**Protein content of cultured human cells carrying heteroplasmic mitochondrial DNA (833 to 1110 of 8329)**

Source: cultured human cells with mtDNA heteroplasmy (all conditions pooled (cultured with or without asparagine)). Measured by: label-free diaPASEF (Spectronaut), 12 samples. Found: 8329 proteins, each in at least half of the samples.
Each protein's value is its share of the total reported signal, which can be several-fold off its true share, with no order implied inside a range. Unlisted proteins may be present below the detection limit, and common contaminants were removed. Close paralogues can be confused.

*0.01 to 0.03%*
• A1E282 – Beta-actin
• A8K0B6 – ceramidase
• ABCC1 – Multidrug resistance-associated protein 1
• ABCD3 – ATP-binding cassette sub-family D member 3
• ABCE1 – ATP-binding cassette sub-family E member 1
• ACAD9 – Complex I assembly factor ACAD9, mitochondrial
• ACADM – Medium-chain specific acyl-CoA dehydrogenase, mitochondrial
• ACOX3 – Peroxisomal acyl-coenzyme A oxidase 3
• ACTA1 – Actin, alpha skeletal muscle
• ADAR – Double-stranded RNA-specific adenosine deaminase
• AP2A2 – AP-2 complex subunit alpha-2
• API5 – Apoptosis inhibitor 5
• ARGLU1 – Arginine and glutamate-rich protein 1
• ARL6IP5 – PRA1 family protein 3
• ARPC2 – Actin-related protein 2/3 complex subunit 2
• ARSA – Arylsulfatase A
• ATP6V0D1 – V-type proton ATPase subunit d 1
• ATP6V1G1 – V-type proton ATPase subunit G 1
• ATP6V1H – V-type proton ATPase subunit H
• B4DH07 – Pitrilysin metalloproteinase 1
• B4DH52 – cDNA FLJ55916, highly similar to General transcription factor II-I
• B4DLN1 – cDNA FLJ60124, highly similar to Mitochondrial dicarboxylate carrier
• B4DPY0 – Glutathione peroxidase
• B4E106 – cDNA FLJ53399, highly similar to Monocarboxylate transporter 1
• BAG2 – BAG family molecular chaperone regulator 2
• BAX – Apoptosis regulator BAX
• BLTP3A – Bridge-like lipid transfer protein family member 3A
• BOP1 – Ribosome biogenesis protein BOP1
• BRIX1 – Ribosome biogenesis protein BRX1 homolog
• C2orf16 – Chromosome 2 open reading frame 16
• CACYBP – Calcyclin-binding protein
• CAMK2G – Calcium/calmodulin-dependent protein kinase type II subunit gamma
• CAPN1 – Calpain-1 catalytic subunit
• CAT – Catalase
• CAV1 – Caveolin-1
• CBX3 – Chromobox protein homolog 3
• CCDC47 – PAT complex subunit CCDC47
• CD276 – CD276 molecule
• CD81 – CD81 antigen
• CDC37 – Hsp90 co-chaperone Cdc37
• CDK5RAP3 – CDK5 regulatory subunit-associated protein 3
• CISD2 – CDGSH iron-sulfur domain-containing protein 2
• CNN2 – Calponin-2
• CNP – 2',3'-cyclic-nucleotide 3'-phosphodiesterase
• COL4A1 – Collagen alpha-1(IV) chain
• COPE – Coatomer subunit epsilon
• COPG1 – Coatomer subunit gamma-1
• CORO2B – Coronin-2B
• CPNE3 – Copine-3
• CPSF6 – Cleavage and polyadenylation specificity factor subunit 6
• CPT1A – Carnitine O-palmitoyltransferase 1, liver isoform
• CRIM1 – Cysteine-rich motor neuron 1 protein
• CSE1L – Exportin-2
• CSRP1 – Cysteine and glycine-rich protein 1
• CTSL – Procathepsin L
• CUTA – Protein CutA
• CYP20A1 – Cytochrome P450 20A1
• DAG1 – Dystroglycan 1
• DDX23 – Probable ATP-dependent RNA helicase DDX23
• DDX46 – Probable ATP-dependent RNA helicase DDX46
• DDX50 – ATP-dependent RNA helicase DDX50
• DIABLO – Diablo IAP-binding mitochondrial protein
• DKC1 – H/ACA ribonucleoprotein complex subunit DKC1
• DLD – Dihydrolipoyl dehydrogenase, mitochondrial
• DNAJA2 – DnaJ homolog subfamily A member 2
• DNAJA3 – DnaJ homolog subfamily A member 3, mitochondrial
• DNAJB11 – DnaJ homolog subfamily B member 11
• DPP7 – Dipeptidyl peptidase 2
• DYNLRB1 – Dynein light chain roadblock-type 1
• DYSF – Dysferlin
• EBNA1BP2 – Probable rRNA-processing protein EBP2
• EEA1 – Early endosome antigen 1
• EEF1B2 – Elongation factor 1-beta
• EHD1 – EH domain-containing protein 1
• EHD2 – EH domain-containing protein 2
• EIF2AK2 – Interferon-induced, double-stranded RNA-activated protein kinase
• EIF3D – Eukaryotic translation initiation factor 3 subunit D
• EIF3E – Eukaryotic translation initiation factor 3 subunit E
• EIF3I – Eukaryotic translation initiation factor 3 subunit I
• EIF3J – Eukaryotic translation initiation factor 3 subunit J
• EIF3K – Eukaryotic translation initiation factor 3 subunit K
• EIF3M – Eukaryotic translation initiation factor 3 subunit M
• EIF4H – Eukaryotic translation initiation factor 4H
• ETHE1 – Persulfide dioxygenase ETHE1, mitochondrial
• EXOSC10 – Exosome complex component 10
• EXOSC6 – Exosome complex component MTR3
• FAM120A – Constitutive coactivator of PPAR-gamma-like protein 1
• FAM98A – Protein FAM98A
• FARSB – Phenylalanine--tRNA ligase beta subunit
• FEN1 – Flap endonuclease 1
• FILIP1L – Filamin A-interacting protein 1-like
• GARS1 – Glycine--tRNA ligase
• GART – Trifunctional purine biosynthetic protein adenosine-3
• GCN1 – Stalled ribosome sensor GCN1
• GFM1 – Elongation factor G, mitochondrial
• GFRA1 – GDNF family receptor alpha-1
• GNA13 – Guanine nucleotide-binding protein subunit alpha-13
• GNAS – Guanine nucleotide-binding protein G(s) subunit alpha isoforms short
• GNG12 – Guanine nucleotide-binding protein G(I)/G(S)/G(O) subunit gamma-12
• GPC1 – Glypican-1
• GPD2 – Glycerol-3-phosphate dehydrogenase, mitochondrial
• GRSF1 – G-rich sequence factor 1
• GTF2I – GTF2I-BRAF fusion protein
• HCCS – Holocytochrome c-type synthase
• HCFC1 – Host cell factor 1
• HDGFL2 – Hepatoma-derived growth factor-related protein 2
• HDHD5 – Haloacid dehalogenase-like hydrolase domain-containing 5
• HSP90AB4P – Putative heat shock protein HSP 90-beta 4
• HSPA4 – Heat shock 70 kDa protein 4
• HTRA2 – Serine protease HTRA2, mitochondrial
• IFI16 – Interferon, gamma-inducible protein 16, isoform CRA_a
• IGF2R – Cation-independent mannose-6-phosphate receptor
• INF2 – Inverted formin-2
• IPO7 – Importin-7
• ITGA1 – Integrin alpha-1
• ITGB3 – Integrin beta-3
• ITGB5 – Integrin beta-5
• IVD – Isovaleryl-CoA dehydrogenase, mitochondrial
• KARS1 – Lysine--tRNA ligase
• KHDRBS3 – KH RNA binding domain containing, signal transduction associated 3
• KPNA3 – Importin subunit alpha-4
• LBR – Delta(14)-sterol reductase LBR
• LMAN2 – Vesicular integral-membrane protein VIP36
• LNPK – Endoplasmic reticulum junction formation protein lunapark
• LRRFIP1 – Leucine-rich repeat flightless-interacting protein 1
• LSM5 – U6 snRNA-associated Sm-like protein LSm5
• MAIP1 – m-AAA protease-interacting protein 1, mitochondrial
• MAPRE1 – Microtubule-associated protein RP/EB family member 1
• MARS1 – Methionine--tRNA ligase, cytoplasmic
• MBOAT7 – Membrane-bound acylglycerophosphatidylinositol O-acyltransferase MBOAT7
• MCM6 – DNA replication licensing factor MCM6
• ME2 – NAD-dependent malic enzyme, mitochondrial
• MICAL2 – [F-actin]-monooxygenase MICAL2
• MRE11 – Double-strand break repair protein MRE11
• MRPL11 – Large ribosomal subunit protein uL11m
• MRPL15 – Large ribosomal subunit protein uL15m
• MRPL24 – Large ribosomal subunit protein uL24m
• MRPL49 – Large ribosomal subunit protein mL49
• MTA2 – Metastasis-associated protein MTA2
• MTHFD1 – C-1-tetrahydrofolate synthase, cytoplasmic
• MTHFD2 – Bifunctional methylenetetrahydrofolate dehydrogenase/cyclohydrolase, mitochondrial
• MYADM – Myeloid-associated differentiation marker
• MYH10 – Myosin-10
• MYLK – Myosin light chain kinase, smooth muscle
• MYO1C – Myosin IC, isoform CRA_a
• NAP1L4 – Nucleosome assembly protein 1-like 4
• NAT10 – RNA cytidine acetyltransferase
• NCKAP1 – Nck-associated protein 1
• NCLN – BOS complex subunit NCLN
• NDUFB10 – NADH dehydrogenase [ubiquinone] 1 beta subcomplex subunit 10
• NIBAN2 – Protein Niban 2
• NIFK – MKI67 FHA domain-interacting nucleolar phosphoprotein
• NIPSNAP1 – Protein NipSnap homolog 1
• NNT – NAD(P) transhydrogenase, mitochondrial
• NOC3L – Nucleolar complex protein 3 homolog
• NPEPPS – Puromycin-sensitive aminopeptidase
• NSF – Vesicle-fusing ATPase
• NUCB1 – Nucleobindin-1
• NUP133 – Nuclear pore complex protein Nup133
• NUP205 – Nuclear pore complex protein Nup205
• NUP210 – Nuclear pore membrane glycoprotein 210
• NUP54 – Nucleoporin p54
• OK/KNS-cl.6 – Ribosomal protein S2
• OSBPL8 – Oxysterol-binding protein-related protein 8
• OXSR1 – Serine/threonine-protein kinase OSR1
• PAFAH1B1 – Platelet-activating factor acetylhydrolase IB subunit beta
• PARK7 – Parkinson disease protein 7
• PCYOX1 – Prenylcysteine oxidase 1
• PDCD11 – Protein RRP5 homolog
• PDK1 – [Pyruvate dehydrogenase (acetyl-transferring)] kinase isozyme 1, mitochondrial
• PELP1 – Proline-, glutamic acid- and leucine-rich protein 1
• PFKL – ATP-dependent 6-phosphofructokinase, liver type
• PGM5 – Phosphoglucomutase-like protein 5
• PIGK – GPI-anchor transamidase
• PLIN3 – Perilipin-3
• PLXNB2 – Plexin-B2
• PLXND1 – Plexin-D1
• PMPCA – Mitochondrial-processing peptidase subunit alpha
• PMPCB – Mitochondrial-processing peptidase subunit beta
• PNP – Purine nucleoside phosphorylase
• PNPLA6 – Patatin-like phospholipase domain-containing protein 6
• POLDIP3 – Polymerase delta-interacting protein 3
• PPA2 – Inorganic pyrophosphatase 2, mitochondrial
• PPP1CB – Serine/threonine-protein phosphatase PP1-beta catalytic subunit
• PPP1R13L – RelA-associated inhibitor
• PPP2CB – Serine/threonine-protein phosphatase 2A catalytic subunit beta isoform
• PRDX2 – Peroxiredoxin-2
• PRDX4 – Peroxiredoxin-4
• PRP4K – Serine/threonine-protein kinase PRP4 homolog
• PRPF19 – Pre-mRNA-processing factor 19
• PRPF40A – Pre-mRNA-processing factor 40 homolog A
• PRPH – Peripherin
• PSIP1 – PC4 and SFRS1-interacting protein
• PSMB1 – Proteasome subunit beta type-1
• PSMC1 – 26S proteasome regulatory subunit 4
• PSMC5 – 26S proteasome regulatory subunit 8
• PSMD13 – 26S proteasome non-ATPase regulatory subunit 13
• PSMD8 – 26S proteasome non-ATPase regulatory subunit 8
• PSPC1 – Paraspeckle component 1
• PTDSS1 – Phosphatidylserine synthase 1
• PTK7 – Inactive tyrosine-protein kinase 7
• PXDN – Peroxidasin homolog
• PYCR2 – Pyrroline-5-carboxylate reductase 2
• PYM1 – Partner of Y14 and mago
• Q59EF6 – Calpain-2 catalytic subunit
• QKI – KH domain-containing RNA-binding protein QKI
• RAB21 – Ras-related protein Rab-21
• RAC1 – Ras-related C3 botulinum toxin substrate 1
• RAD50 – DNA repair protein RAD50
• RALA – Ras-related protein Ral-A
• RANGAP1 – Ran GTPase-activating protein 1
• RETREG3 – Reticulophagy regulator 3
• RPF2 – Ribosome production factor 2 homolog
• RPL26 – Large ribosomal subunit protein uL24
• RPL38 – Large ribosomal subunit protein eL38
• RPL7L1 – Ribosomal protein uL30-like
• RPS10 – Small ribosomal subunit protein eS10
• RPS15A – Small ribosomal subunit protein uS8
• RPS4Y1 – Small ribosomal subunit protein eS4, Y isoform 1
• RRP1 – Ribosomal RNA processing protein 1 homolog A
• SACM1L – Phosphatidylinositol-3-phosphatase SAC1
• SAP18 – Histone deacetylase complex subunit SAP18
• SARS1 – Serine--tRNA ligase, cytoplasmic
• SCAMP3 – Secretory carrier-associated membrane protein 3
• SDHA – Succinate dehydrogenase [ubiquinone] flavoprotein subunit, mitochondrial
• SEC24C – Protein transport protein Sec24C
• SF3B1 – Splicing factor 3B subunit 1
• SGPL1 – Sphingosine-1-phosphate lyase 1
• SLC25A10 – Solute carrier family 25 member 10
• SLC25A11 – Mitochondrial 2-oxoglutarate/malate carrier protein
• SLC25A24 – Mitochondrial adenyl nucleotide antiporter SLC25A24
• SMARCA5 – SWI/SNF-related matrix-associated actin-dependent regulator of chromatin subfamily A member 5
• SNW1 – SNW domain-containing protein 1
• SON – Protein SON
• SPCS3 – Signal peptidase complex subunit 3
• SPECC1L – Cytospin-A
• SRPRA – Signal recognition particle receptor subunit alpha
• SRSF7 – Serine/arginine-rich splicing factor 7
• SSBP1 – Single-stranded DNA-binding protein, mitochondrial
• ST13 – Hsc70-interacting protein
• STEAP3 – Metalloreductase STEAP3
• STIP1 – Stress-induced-phosphoprotein 1
• STRAP – Serine-threonine kinase receptor-associated protein
• SUB1 – Activated RNA polymerase II transcriptional coactivator p15
• SUCLG1 – Succinate--CoA ligase [ADP/GDP-forming] subunit alpha, mitochondrial
• TCOF1 – Treacle protein
• THOC2 – THO complex subunit 2
• TMED2 – Transmembrane emp24 domain-containing protein 2
• TMED5 – Transmembrane emp24 domain-containing protein 5
• TMEM167A – Protein kish-A
• TMSB10 – Thymosin beta-10
• TMX1 – Thioredoxin-related transmembrane protein 1
• TMX2 – Thioredoxin-related transmembrane protein 2
• TOMM40 – Mitochondrial import receptor subunit TOM40 homolog
• TOMM70 – Mitochondrial import receptor subunit TOM70
• TOP1 – DNA topoisomerase 1
• TPD52L2 – Tumor protein D54
• TPP2 – Tripeptidyl-peptidase 2
• TRIM25 – E3 ubiquitin/ISG15 ligase TRIM25
• TRIP6 – Thyroid receptor-interacting protein 6
• TSFM – Elongation factor Ts, mitochondrial
• TUBB2A – Tubulin beta-2A chain
• TXNDC12 – Thioredoxin domain-containing protein 12
• U2SURP – U2 snRNP-associated SURP motif-containing protein
• UBE2I – SUMO-conjugating enzyme UBC9
• UBE2L3 – Ubiquitin-conjugating enzyme E2 L3
• UBE2N – Ubiquitin-conjugating enzyme E2 N
• UFL1 – E3 UFM1-protein ligase 1
• UFM1 – Ubiquitin-fold modifier 1
• UGDH – UDP-glucose 6-dehydrogenase
• UPF1 – Regulator of nonsense transcripts 1
• UQCRH – Cytochrome b-c1 complex subunit 6, mitochondrial
• UTP3 – Something about silencing protein 10
• XPO1 – Exportin-1
• YARS1 – Tyrosine--tRNA ligase, cytoplasmic
• YIPF5 – Protein YIPF5
• ZFR – Zinc finger RNA-binding protein
• ZNF207 – BUB3-interacting and GLEBS motif-containing protein ZNF207